## Mus musculus Hydroxy-delta-5-steroid dehydrogenase, 3 beta- and steroid delta-isomerase 9 (Hsd3b9) [E9Q007]

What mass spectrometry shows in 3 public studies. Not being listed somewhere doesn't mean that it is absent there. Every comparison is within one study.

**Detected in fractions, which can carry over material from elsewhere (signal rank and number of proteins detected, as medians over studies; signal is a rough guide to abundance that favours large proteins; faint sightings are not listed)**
• kidney, mitochondria — no. 130 of 1600 (1 study)
• kidney tubular epithelial cells, mitochondria — no. 320 of 1400 (1 study)

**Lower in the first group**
• liver-specific Uox knockout vs control, in kidney of mice with hepatocyte-specific Uox deletion and control mice: 1.9x (n=6)